**FA 20:3;O2**

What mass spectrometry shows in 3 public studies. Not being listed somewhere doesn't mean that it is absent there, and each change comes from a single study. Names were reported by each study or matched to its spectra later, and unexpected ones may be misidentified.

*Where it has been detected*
- blood serum (Homo sapiens): 1 study
- brain (Mesocricetus auratus): 1 study
- liver (Mus musculus): 1 study